**Aldh1b1 Aldehyde dehydrogenase X, mitochondrial, Rattus norvegicus**

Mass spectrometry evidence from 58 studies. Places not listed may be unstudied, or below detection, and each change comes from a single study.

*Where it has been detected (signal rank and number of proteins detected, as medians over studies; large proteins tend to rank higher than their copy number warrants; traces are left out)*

- liver | rank 340 of 3300 (12 studies, middle half 200 to 740)
- medial amygdala | rank 530 of 4500 (1 study)
- right atrium | rank 620 of 5700 (1 study)
- left atrium | rank 690 of 5600 (1 study)
- primary hepatocytes | rank 540 of 2200 (1 study)
- nucleus accumbens | rank 970 of 5900 (2 studies, 650 to 1300)
- visual cortex | rank 580 of 1900 (1 study)
- liver microtissues | rank 420 of 880 (1 study)
- lateral septum | rank 880 of 3800 (1 study)
- hippocampus | rank 1000 of 4200 (10 studies, middle half 890 to 1100)
- spinal dorsal horn | rank 650 of 1700 (1 study)
- medial prefrontal cortex | rank 1100 of 4500 (1 study)
- frontal cortex | rank 1300 of 5800 (2 studies, 910 to 1700)
- kidney tubules | rank 1300 of 5900 (1 study)
- neurointermediate lobe of pituitary | rank 1500 of 7400 (2 studies, 1500 to 1600)
- cerebellar white matter | rank 1300 of 4900 (1 study)
- brain | rank 1000 of 3000 (8 studies, middle half 950 to 1200)
- neocortex | rank 1200 of 3300 (1 study)
- ovary | rank 1000 of 2400 (1 study)
- cortical neurons | rank 1500 of 4700 (1 study)
- spinal cord | rank 1700 of 5500 (4 studies, 1400 to 2200)
- kidney | rank 1900 of 5100 (5 studies, 1800 to 4800)
- testis | rank 1500 of 2800 (1 study)
- cerebellum molecular layer | rank 2300 of 5100 (1 study)
- heart ventricle | rank 1500 of 2100 (1 study)
- cerebral cortex | rank 2100 of 3900 (1 study)
- glomerulus | rank 2900 of 6200 (1 study)
- atrial cardiomyocytes | rank 2800 of 4400 (1 study)
- thymus | rank 2600 of 3800 (1 study)

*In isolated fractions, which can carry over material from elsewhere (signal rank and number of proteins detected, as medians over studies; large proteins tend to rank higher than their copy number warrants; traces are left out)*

- prefrontal cortex, cytosol | rank 280 of 1200 (2 studies)
- hippocampus, synaptosomes | rank 380 of 2100 (1 study)
- hippocampus, synaptoneurosomes | rank 710 of 3800 (1 study)
- striatum, membranes | rank 600 of 2400 (1 study)
- frontal cortex, synaptosomes | rank 1000 of 6700 (1 study)

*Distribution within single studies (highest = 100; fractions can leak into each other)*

- left atrium 100, right atrium 78, right ventricle 1, left ventricle 1
- liver 100, brain 57, kidney 10

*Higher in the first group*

- liver of adult female Wistar rats | pregnancy (day 18 of gestation) vs non-pregnant | 1.7× (n=7)

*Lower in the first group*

- colonic epithelial cells isolated from male Wistar Munich rats | bile acid diet (1% w/w, 10 days) vs control diet | 1.5× (n=5)
- ventricular heart tissue of 3-week-old rats | Rbm20 knockout vs wild type | quantified only in Wild type (n=8)
- liver of adult male Sprague-Dawley rats fed a standard diet | high-dose disulfiram vs control diet | 1.5× (n=8)

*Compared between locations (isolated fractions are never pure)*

- Rattus norvegicus | brain vs liver | 2.6× lower (n=3)
- heart tissue of rats | left atrium vs left ventricle | 660× higher (n=3)
- heart tissue of rats | right atrium vs right ventricle | 420× higher (n=3)
- Rattus norvegicus | testis vs liver, both fresh frozen | 4.7× lower (n=4)